Toxoplasma gondii TGGT1_243580 – putative Hit family protein involved in cell-cycle regulation

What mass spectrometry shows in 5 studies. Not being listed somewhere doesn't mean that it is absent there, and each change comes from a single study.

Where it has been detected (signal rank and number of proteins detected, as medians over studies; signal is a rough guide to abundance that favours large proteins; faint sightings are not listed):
• tachyzoites: #760 of 4400 (3 studies, 610 to 910)
• cultured cells: #670 of 2600 (1 study)

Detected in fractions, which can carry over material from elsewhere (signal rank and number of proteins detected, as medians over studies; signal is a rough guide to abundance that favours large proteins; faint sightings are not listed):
• tachyzoites, vesicle-depleted supernatant: #150 of 510 (1 study)

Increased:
• iron depletion (deferoxamine) vs control — Toxoplasma gondii GT1 tachyzoites purified from infected human foreskin fibroblast cultures — 1.5-fold (n=3)